**Proteins of human prefrontal cortex from Parkinson's disease patients and controls (1 to 327 of 1636)**

Fresh-frozen post-mortem prefrontal cortex from people with Parkinson's disease and from neurologically normal controls was lysed, digested with trypsin and analysed by label-free mass spectrometry. Parkinson's disease is a neurodegenerative disorder marked by aggregates of α-synuclein, and the prefrontal cortex is a region that Lewy pathology reaches later in the disease while its neurons largely survive. Samples from both diagnoses are combined here to describe the tissue as a whole.

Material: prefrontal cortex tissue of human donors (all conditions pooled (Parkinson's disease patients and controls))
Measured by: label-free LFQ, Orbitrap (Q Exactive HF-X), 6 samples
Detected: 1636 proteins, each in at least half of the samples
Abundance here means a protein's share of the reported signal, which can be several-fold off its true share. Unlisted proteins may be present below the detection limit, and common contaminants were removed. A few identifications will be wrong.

| rank | gene | description | abundance (ppm) |
| --- | --- | --- | --- |
| 1 | GAPDH | Glyceraldehyde-3-phosphate dehydrogenase | 50000 |
| 2 | DPYSL2 | Dihydropyrimidinase-related protein 2 | 43000 |
| 3 | ACTB | Actin, cytoplasmic 1 | 30000 |
| 4 | GFAP | Glial fibrillary acidic protein | 28000 |
| 5 | ENO1 | Alpha-enolase | 25000 |
| 6 | ENO2 | Gamma-enolase | 23000 |
| 7 | PKM | Pyruvate kinase PKM | 22000 |
| 8 | ALDOA | Fructose-bisphosphate aldolase A | 17000 |
| 9 | HSPA8 | Heat shock cognate 71 kDa protein | 16000 |
| 10 | PEBP1 | Phosphatidylethanolamine-binding protein 1 | 14000 |
| 11 | ALDOC | Fructose-bisphosphate aldolase C | 14000 |
| 12 | PGK1 | Phosphoglycerate kinase 1 | 13000 |
| 13 | LDHB | L-lactate dehydrogenase B chain | 13000 |
| 14 | SPTAN1 | Spectrin alpha chain, non-erythrocytic 1 | 12000 |
| 15 | TPI1 | Triosephosphate isomerase | 12000 |
| 16 | UBC | Polyubiquitin-C | 11000 |
| 17 | PPIA | Peptidyl-prolyl cis-trans isomerase A | 11000 |
| 18 | UCHL1 | Ubiquitin carboxyl-terminal hydrolase isozyme L1 | 9700 |
| 19 | GDI1 | Rab GDP dissociation inhibitor alpha | 8100 |
| 20 | MDH1 | Malate dehydrogenase, cytoplasmic | 7500 |
| 21 | PRDX1 | Peroxiredoxin-1 | 7400 |
| 22 | GOT1 | Aspartate aminotransferase, cytoplasmic | 7300 |
| 23 | SPTBN1 | Spectrin beta chain, non-erythrocytic 1 | 6800 |
| 24 | HSP90AA1 | Heat shock protein HSP 90-alpha | 6200 |
| 25 | MAP1B | Microtubule-associated protein 1B | 6200 |
| 26 | SYN1 | Synapsin-1 | 5700 |
| 27 | PGAM1 | Phosphoglycerate mutase 1 | 5600 |
| 28 | GPI | Glucose-6-phosphate isomerase | 5200 |
| 29 | YWHAE | 14-3-3 protein epsilon | 5000 |
| 30 | TKT | Transketolase | 5000 |
| 31 | RAB3A | Ras-related protein Rab-3A | 4800 |
| 32 | GLUD1 | Glutamate dehydrogenase 1, mitochondrial | 4600 |
| 33 | PRDX2 | Peroxiredoxin-2 | 4500 |
| 34 | CLTC | Clathrin heavy chain | 4400 |
| 35 | CKB | Creatine kinase B-type | 4400 |
| 36 | MAP2 | Microtubule-associated protein 2 | 4300 |
| 37 | PACSIN1 | Protein kinase C and casein kinase substrate in neurons protein 1 | 4300 |
| 38 | ANXA6 | Annexin A6 | 4200 |
| 39 | MBP | Myelin basic protein | 4200 |
| 40 | TUBB4B | Tubulin beta-4B chain | 4100 |
| 41 | DBI | Acyl-CoA-binding protein | 4100 |
| 42 | MAPT | Microtubule-associated protein tau | 4000 |
| 43 | HSPA1B | Heat shock 70 kDa protein 1B | 4000 |
| 44 | TUBA1A | Tubulin alpha-1A chain | 3800 |
| 45 | YWHAZ | 14-3-3 protein zeta/delta | 3700 |
| 46 | PRDX6 | Peroxiredoxin-6 | 3600 |
| 47 | CRMP1 | Dihydropyrimidinase-related protein 1 | 3500 |
| 48 | CA2 | Carbonic anhydrase 2 | 3400 |
| 49 | MDH2 | Malate dehydrogenase, mitochondrial | 3300 |
| 50 | CYCS | Cytochrome c | 3300 |
| 51 | DDAH1 | N(G),N(G)-dimethylarginine dimethylaminohydrolase 1 | 3300 |
| 52 | ACO2 | Aconitate hydratase, mitochondrial | 3200 |
| 53 | ACTC1 | Actin, alpha cardiac muscle 1 | 3100 |
| 54 | S100B | Protein S100-B | 2900 |
| 55 | QDPR | Dihydropteridine reductase | 2900 |
| 56 | HK1 | Hexokinase-1 | 2800 |
| 57 | MAP1A | Microtubule-associated protein 1A | 2800 |
| 58 | TPPP | Tubulin polymerization-promoting protein | 2800 |
| 59 | HINT1 | Adenosine 5'-monophosphoramidase HINT1 | 2500 |
| 60 | NPEPPS | Puromycin-sensitive aminopeptidase | 2500 |
| 61 | DPYSL3 | Dihydropyrimidinase-related protein 3 | 2500 |
| 62 | GLUL | Glutamine synthetase | 2500 |
| 63 | LDHA | L-lactate dehydrogenase A chain | 2300 |
| 64 | VCAN | Versican core protein | 2300 |
| 65 | TALDO1 | Transaldolase | 2300 |
| 66 | PFKM | ATP-dependent 6-phosphofructokinase, muscle type | 2200 |
| 67 | CNDP2 | Cytosolic non-specific dipeptidase | 2200 |
| 68 | PYGB | Glycogen phosphorylase, brain form | 2200 |
| 69 | PLEC | Plectin | 2200 |
| 70 | PPP3CA | Protein phosphatase 3 catalytic subunit alpha | 2200 |
| 71 | GOT2 | Aspartate aminotransferase, mitochondrial | 2200 |
| 72 | VCP | Transitional endoplasmic reticulum ATPase | 2100 |
| 73 | PARK7 | Parkinson disease protein 7 | 2000 |
| 74 | GAP43 | Neuromodulin | 2000 |
| 75 | BASP1 | Brain acid soluble protein 1 | 2000 |
| 76 | CFL2 | Cofilin-2 | 2000 |
| 77 | CA1 | Carbonic anhydrase 1 | 1900 |
| 78 | CBR1 | Carbonyl reductase [NADPH] 1 | 1900 |
| 79 | TMSB4X | Thymosin beta-4 | 1900 |
| 80 | TPM3 | Tropomyosin alpha-3 chain | 1800 |
| 81 | NEFM | Neurofilament medium polypeptide | 1800 |
| 82 | TNR | Tenascin-R | 1800 |
| 83 | HSPD1 | 60 kDa heat shock protein, mitochondrial | 1800 |
| 84 | EZR | Ezrin | 1800 |
| 85 | ALDH7A1 | Alpha-aminoadipic semialdehyde dehydrogenase | 1700 |
| 86 | PSAT1 | Phosphoserine aminotransferase | 1700 |
| 87 | SEPT7 | Septin-7 | 1700 |
| 88 | SNCA | Alpha-synuclein | 1700 |
| 89 | SERPINA1 | Alpha-1-antitrypsin | 1700 |
| 90 | GDA | Guanine deaminase | 1600 |
| 91 | ATP6V1A | V-type proton ATPase catalytic subunit A | 1600 |
| 92 | GSN | Gelsolin | 1600 |
| 93 | STMN1 | Stathmin | 1600 |
| 94 | ALDH2 | Aldehyde dehydrogenase, mitochondrial | 1600 |
| 95 | SOD1 | Superoxide dismutase [Cu-Zn] | 1500 |
| 96 | ANXA5 | Annexin A5 | 1500 |
| 97 | AMPH | Amphiphysin | 1500 |
| 98 | HBD | Hemoglobin subunit delta | 1500 |
| 99 | CNTN1 | Contactin-1 | 1500 |
| 100 | SEPTIN11 | Septin-11 | 1500 |
| 101 | SNCB | Beta-synuclein | 1500 |
| 102 | STX1A | Syntaxin-1A | 1400 |
| 103 | PCMT1 | Protein-L-isoaspartate O-methyltransferase | 1400 |
| 104 | CSTB | Cystatin-B | 1400 |
| 105 | YWHAB | 14-3-3 protein beta/alpha | 1400 |
| 106 | GSTP1 | Glutathione S-transferase P | 1400 |
| 107 | EEF1A2 | Elongation factor 1-alpha 2 | 1400 |
| 108 | NFASC | Neurofascin | 1400 |
| 109 | STXBP1 | Syntaxin-binding protein 1 | 1400 |
| 110 | FLNA | Filamin-A | 1300 |
| 111 | TUBB2A | Tubulin beta-2A chain | 1300 |
| 112 | NRCAM | Neuronal cell adhesion molecule | 1300 |
| 113 | ESD | S-formylglutathione hydrolase | 1300 |
| 114 | SH3GL2 | Endophilin-A1 | 1200 |
| 115 | HSPA4 | Heat shock 70 kDa protein 4 | 1200 |
| 116 | CS | Citrate synthase, mitochondrial | 1200 |
| 117 | SOD2 | Superoxide dismutase [Mn], mitochondrial | 1200 |
| 118 | PFN1 | Profilin-1 | 1200 |
| 119 | SYN2 | Synapsin-2 | 1200 |
| 120 | CKMT1A | Creatine kinase U-type, mitochondrial | 1200 |
| 121 | HSPE1 | 10 kDa heat shock protein, mitochondrial | 1200 |
| 122 | SNAP91 | Clathrin coat assembly protein AP180 | 1200 |
| 123 | TAGLN3 | Transgelin-3 | 1200 |
| 124 | TUBB3 | Tubulin beta-3 chain | 1100 |
| 125 | SCRN1 | Secernin-1 | 1100 |
| 126 | AP2A1 | AP-2 complex subunit alpha-1 | 1100 |
| 127 | HP | Haptoglobin | 1100 |
| 128 | STIP1 | Stress-induced-phosphoprotein 1 | 1100 |
| 129 | UBA1 | Ubiquitin-like modifier-activating enzyme 1 | 1100 |
| 130 | MAPK1 | Mitogen-activated protein kinase 1 | 1100 |
| 131 | FABP3 | Fatty acid-binding protein, heart | 1100 |
| 132 | VIM | Vimentin | 1100 |
| 133 | BCAN | Brevican core protein | 1100 |
| 134 | ATP5F1B | ATP synthase F(1) complex subunit beta, mitochondrial | 1100 |
| 135 | NME1-NME2 | Nucleoside diphosphate kinase | 1000 |
| 136 | HPRT1 | Hypoxanthine-guanine phosphoribosyltransferase | 1000 |
| 137 | CRYM | Ketimine reductase mu-crystallin | 1000 |
| 138 | CFL1 | Cofilin-1 | 1000 |
| 139 | AP2B1 | AP-2 complex subunit beta | 1000 |
| 140 | PGM1 | Phosphoglucomutase-1 | 1000 |
| 141 | SNCG | Gamma-synuclein | 1000 |
| 142 | CTSD | Cathepsin D | 1000 |
| 143 | MAP6 | Microtubule-associated protein 6 | 1000 |
| 144 | ALDH9A1 | 4-trimethylaminobutyraldehyde dehydrogenase | 990 |
| 145 | SEPTIN2 | Septin-2 | 990 |
| 146 | MAP1LC3B2 | Microtubule-associated protein 1 light chain 3 beta 2 | 980 |
| 147 | ARHGDIA | Rho GDP-dissociation inhibitor 1 | 980 |
| 148 | HMGB1 | High mobility group protein B1 | 970 |
| 149 | RAN | GTP-binding nuclear protein Ran | 940 |
| 150 | HSPA9 | Stress-70 protein, mitochondrial | 930 |
| 151 | SYNJ1 | Synaptojanin-1 | 930 |
| 152 | SELENBP1 | Methanethiol oxidase | 920 |
| 153 | HSPA2 | Heat shock-related 70 kDa protein 2 | 900 |
| 154 | RAB6B | Ras-related protein Rab-6B | 900 |
| 155 | ALDH4A1 | Delta-1-pyrroline-5-carboxylate dehydrogenase, mitochondrial | 890 |
| 156 | PGD | 6-phosphogluconate dehydrogenase, decarboxylating | 880 |
| 157 | ALDH6A1 | Methylmalonate-semialdehyde/malonate-semialdehyde dehydrogenase [acylating], mitochondrial | 870 |
| 158 | ABAT | 4-aminobutyrate aminotransferase, mitochondrial | 870 |
| 159 | ATP6V1B2 | V-type proton ATPase subunit B, brain isoform | 840 |
| 160 | ACTN1 | Alpha-actinin-1 | 840 |
| 161 | HSPH1 | Heat shock protein 105 kDa | 840 |
| 162 | GLO1 | Lactoylglutathione lyase | 830 |
| 163 | EPB41L3 | Band 4.1-like protein 3 | 810 |
| 164 | DPYSL5 | Dihydropyrimidinase-related protein 5 | 790 |
| 165 | CNRIP1 | CB1 cannabinoid receptor-interacting protein 1 | 790 |
| 166 | AP2M1 | AP-2 complex subunit mu | 770 |
| 167 | ADD1 | Alpha-adducin | 760 |
| 168 | GDI2 | Rab GDP dissociation inhibitor beta | 760 |
| 169 | AHNAK | Neuroblast differentiation-associated protein AHNAK | 750 |
| 170 | GSTO1 | Glutathione S-transferase omega-1 | 750 |
| 171 | PAK1 | Serine/threonine-protein kinase PAK 1 | 750 |
| 172 | PTGDS | Prostaglandin-H2 D-isomerase | 750 |
| 173 | ADD2 | Beta-adducin | 750 |
| 174 | PLCB1 | 1-phosphatidylinositol 4,5-bisphosphate phosphodiesterase beta-1 | 750 |
| 175 | BIN1 | Myc box-dependent-interacting protein 1 | 720 |
| 176 | MSN | Moesin | 720 |
| 177 | IMPA1 | Inositol monophosphatase 1 | 710 |
| 178 | IDH2 | Isocitrate dehydrogenase [NADP], mitochondrial | 710 |
| 179 | HSP90AB1 | Heat shock protein HSP 90-beta | 710 |
| 180 | TBCA | Tubulin-specific chaperone A | 710 |
| 181 | TXN | Thioredoxin | 700 |
| 182 | ATP6V1E1 | V-type proton ATPase subunit E 1 | 700 |
| 183 | TMSB10 | Thymosin beta-10 | 700 |
| 184 | FSCN1 | Fascin | 700 |
| 185 | AHCY | Adenosylhomocysteinase | 690 |
| 186 | ALAD | Delta-aminolevulinic acid dehydratase | 670 |
| 187 | PRDX5 | Peroxiredoxin-5, mitochondrial | 660 |
| 188 | AKR1B1 | Aldo-keto reductase family 1 member B1 | 650 |
| 189 | UGP2 | UTP--glucose-1-phosphate uridylyltransferase | 650 |
| 190 | ACOT7 | Cytosolic acyl coenzyme A thioester hydrolase | 640 |
| 191 | TPPP3 | Tubulin polymerization-promoting protein family member 3 | 630 |
| 192 | ST13 | Hsc70-interacting protein | 630 |
| 193 | NCAN | Neurocan core protein | 630 |
| 194 | PEA15 | Astrocytic phosphoprotein PEA-15 | 620 |
| 195 | TUBB4A | Tubulin beta-4A chain | 610 |
| 196 | IGHG1 | Immunoglobulin heavy constant gamma 1 | 590 |
| 197 | CAND1 | Cullin-associated NEDD8-dissociated protein 1 | 590 |
| 198 | PPP2R1A | Serine/threonine-protein phosphatase 2A 65 kDa regulatory subunit A alpha isoform | 580 |
| 199 | AKR1A1 | Aldo-keto reductase family 1 member A1 | 580 |
| 200 | ATP5F1A | ATP synthase F(1) complex subunit alpha, mitochondrial | 580 |
| 201 | ACAT1 | Acetyl-CoA acetyltransferase, mitochondrial | 580 |
| 202 | UBE2V2 | Ubiquitin-conjugating enzyme E2 variant 2 | 570 |
| 203 | OXR1 | Oxidation resistance protein 1 | 570 |
| 204 | PTPRZ1 | Receptor-type tyrosine-protein phosphatase zeta | 560 |
| 205 | PNPO | Pyridoxine-5'-phosphate oxidase | 560 |
| 206 | GMFB | Glia maturation factor beta | 560 |
| 207 | SRI | Sorcin | 560 |
| 208 | SYT1 | Synaptotagmin-1 | 550 |
| 209 | A2M | Alpha-2-macroglobulin | 550 |
| 210 | PPP1R7 | Protein phosphatase 1 regulatory subunit 7 | 550 |
| 211 | PALM | Paralemmin-1 | 550 |
| 212 | ARF3 | ADP-ribosylation factor 3 | 540 |
| 213 | NCKAP1 | Nck-associated protein 1 | 540 |
| 214 | NEFL | Neurofilament light polypeptide | 540 |
| 215 | ATP1A1 | Sodium/potassium-transporting ATPase subunit alpha-1 | 530 |
| 216 | GNAO1 | Guanine nucleotide-binding protein G(o) subunit alpha | 530 |
| 217 | ALDH1L1 | Cytosolic 10-formyltetrahydrofolate dehydrogenase | 530 |
| 218 | YWHAH | 14-3-3 protein eta | 530 |
| 219 | ANK2 | Ankyrin-2 | 520 |
| 220 | FABP7 | Fatty acid-binding protein, brain | 520 |
| 221 | PITHD1 | PITH domain-containing protein 1 | 520 |
| 222 | HAGH | Hydroxyacylglutathione hydrolase, mitochondrial | 510 |
| 223 | GSS | Glutathione synthetase | 510 |
| 224 | AK1 | Adenylate kinase isoenzyme 1 | 510 |
| 225 | GLOD4 | Glyoxalase domain-containing protein 4 | 500 |
| 226 | PRKCSH | Glucosidase 2 subunit beta | 500 |
| 227 | MAP4 | Microtubule-associated protein | 500 |
| 228 | PPA1 | Inorganic pyrophosphatase | 490 |
| 229 | AHCYL1 | S-adenosylhomocysteine hydrolase-like protein 1 | 480 |
| 230 | YWHAG | 14-3-3 protein gamma | 480 |
| 231 | FH | Fumarate hydratase, mitochondrial | 480 |
| 232 | AKAP12 | A-kinase anchor protein 12 | 480 |
| 233 | HAPLN2 | Hyaluronan and proteoglycan link protein 2 | 470 |
| 234 | MAT2A | S-adenosylmethionine synthase isoform type-2 | 470 |
| 235 | MARCKS | Myristoylated alanine-rich C-kinase substrate | 470 |
| 236 | CADM4 | Cell adhesion molecule 4 | 470 |
| 237 | RAC1 | Ras-related C3 botulinum toxin substrate 1 | 460 |
| 238 | INA | Alpha-internexin | 460 |
| 239 | ASRGL1 | Isoaspartyl peptidase/L-asparaginase | 460 |
| 240 | C3 | Complement C3 | 460 |
| 241 | SEPTIN3 | Neuronal-specific septin-3 | 460 |
| 242 | HSPA5 | Endoplasmic reticulum chaperone BiP | 450 |
| 243 | EEF1G | Elongation factor 1-gamma | 450 |
| 244 | CSRP1 | Cysteine and glycine-rich protein 1 | 450 |
| 245 | HDHD2 | Haloacid dehalogenase-like hydrolase domain-containing protein 2 | 450 |
| 246 | AQP4 | Aquaporin-4 | 450 |
| 247 | RALBP1 | RalA-binding protein 1 | 440 |
| 248 | CYFIP2 | Cytoplasmic FMR1-interacting protein 2 | 440 |
| 249 | TPM1 | Tropomyosin alpha-1 chain | 440 |
| 250 | EEF2 | Elongation factor 2 | 430 |
| 251 | ACYP2 | Acylphosphatase-2 | 430 |
| 252 | PFN2 | Profilin | 420 |
| 253 | DPYSL4 | Dihydropyrimidinase-related protein 4 | 420 |
| 254 | GRHPR | Glyoxylate reductase/hydroxypyruvate reductase | 420 |
| 255 | SEPT5 | HCG2002594, isoform CRA_c | 420 |
| 256 | CAPZB | Capping protein (Actin filament) muscle Z-line, beta, isoform CRA_d | 410 |
| 257 | RTN4 | Reticulon-4 | 410 |
| 258 | LAP3 | Cytosol aminopeptidase | 410 |
| 259 | RTN1 | Reticulon-1 | 410 |
| 260 | UBE2N | Ubiquitin-conjugating enzyme E2 N | 410 |
| 261 | ADH5 | Alcohol dehydrogenase class-3 | 410 |
| 262 | SH3BGRL | Adapter SH3BGRL | 410 |
| 263 | RIDA | 2-iminobutanoate/2-iminopropanoate deaminase | 400 |
| 264 | PDXP | Chronophin | 400 |
| 265 | FKBP1A | Peptidyl-prolyl cis-trans isomerase FKBP1A | 400 |
| 266 | PTPN11 | Tyrosine-protein phosphatase non-receptor type 11 | 390 |
| 267 | ELOB | Elongin-B | 390 |
| 268 | NCAM1 | Neural cell adhesion molecule 1 | 390 |
| 269 | NDRG2 | Protein NDRG2 | 390 |
| 270 | ALDH1A1 | Aldehyde dehydrogenase 1A1 | 390 |
| 271 | EFHD2 | EF-hand domain-containing protein D2 | 390 |
| 272 | APEH | Acylamino-acid-releasing enzyme | 390 |
| 273 | ECHS1 | Enoyl-CoA hydratase, mitochondrial | 380 |
| 274 | RAB7A | Ras-related protein Rab-7a | 380 |
| 275 | GARS1 | Glycine--tRNA ligase | 380 |
| 276 | PHGDH | D-3-phosphoglycerate dehydrogenase | 380 |
| 277 | CYRIB | CYFIP-related Rac1 interactor B | 380 |
| 278 | GSTM2 | Glutathione S-transferase Mu 2 | 380 |
| 279 | MAPRE3 | Microtubule-associated protein RP/EB family member 3 | 370 |
| 280 | C4B | Complement C4-B | 370 |
| 281 | ACLY | ATP-citrate synthase | 360 |
| 282 | ANXA2 | Annexin A2 | 360 |
| 283 | RAB1B | Ras-related protein Rab-1B | 360 |
| 284 | OXCT1 | Succinyl-CoA:3-ketoacid coenzyme A transferase 1, mitochondrial | 360 |
| 285 | CHL1 | Neural cell adhesion molecule L1-like protein | 360 |
| 286 | LASP1 | LIM and SH3 domain protein 1 | 350 |
| 287 | LHPP | Phospholysine phosphohistidine inorganic pyrophosphate phosphatase | 350 |
| 288 | PSMA7 | Proteasome subunit alpha type-7 | 350 |
| 289 | NEDD8 | Ubiquitin-like protein NEDD8 | 350 |
| 290 | TPT1 | Translationally-controlled tumor protein | 340 |
| 291 | LANCL1 | Glutathione S-transferase LANCL1 | 340 |
| 292 | PAFAH1B2 | Platelet-activating factor acetylhydrolase IB subunit alpha2 | 340 |
| 293 | MPI | Mannose-6-phosphate isomerase | 340 |
| 294 | YWHAQ | 14-3-3 protein theta | 340 |
| 295 | LTA4H | Leukotriene A-4 hydrolase | 330 |
| 296 | PSMA1 | Proteasome subunit alpha type-1 | 330 |
| 297 | DLG2 | Disks large homolog 2 | 330 |
| 298 | TMOD2 | Tropomodulin-2 | 330 |
| 299 | PRKACA | cAMP-dependent protein kinase catalytic subunit alpha | 320 |
| 300 | WARS1 | Tryptophan--tRNA ligase, cytoplasmic | 320 |
| 301 | EIF4A2 | Eukaryotic initiation factor 4A-II | 320 |
| 302 | ILF3 | Interleukin enhancer-binding factor 3 | 320 |
| 303 | GSTM1 | Glutathione S-transferase Mu 1 | 320 |
| 304 | OMG | Oligodendrocyte-myelin glycoprotein | 310 |
| 305 | MTPN | Myotrophin | 310 |
| 306 | NHERF1 | Na(+)/H(+) exchange regulatory cofactor NHE-RF1 | 310 |
| 307 | AP2A2 | AP-2 complex subunit alpha-2 | 310 |
| 308 | AKR7A2 | Aflatoxin B1 aldehyde reductase member 2 | 310 |
| 309 | CCT2 | T-complex protein 1 subunit beta | 310 |
| 310 | IGHA1 | Immunoglobulin heavy constant alpha 1 | 300 |
| 311 | CCT6A | T-complex protein 1 subunit zeta | 300 |
| 312 | APOE | Apolipoprotein E | 300 |
| 313 | KBTBD11 | Kelch repeat and BTB domain-containing protein 11 | 300 |
| 314 | VSNL1 | Visinin-like protein 1 | 300 |
| 315 | ACTN4 | Alpha-actinin-4 | 300 |
| 316 | CCT8 | T-complex protein 1 subunit theta | 300 |
| 317 | SEPTIN9 | Septin-9 | 300 |
| 318 | CAP1 | Adenylyl cyclase-associated protein 1 | 290 |
| 319 | TPM4 | Tropomyosin alpha-4 chain | 290 |
| 320 | FASN | Fatty acid synthase | 290 |
| 321 | HNRNPK | Heterogeneous nuclear ribonucleoprotein K | 290 |
| 322 | ACAT2 | Acetyl-CoA acetyltransferase, cytosolic | 290 |
| 323 | ALDH5A1 | Succinate-semialdehyde dehydrogenase, mitochondrial | 280 |
| 324 | L7N2F9 | V-SNARE coiled-coil homology domain-containing protein | 280 |
| 325 | CCT3 | T-complex protein 1 subunit gamma | 280 |
| 326 | NCDN | Neurochondrin | 280 |
| 327 | STX1B | Syntaxin-1B | 280 |

Alongside glycolytic enzymes such as GAPDH, enolases, pyruvate kinase and aldolases, the list carries clear signs of the cell types of cortex: neuronal proteins (gamma-enolase, UCHL1, synapsin-1, MAP2, tau), the astrocyte markers GFAP and aquaporin-4, and myelin basic protein from oligodendrocytes.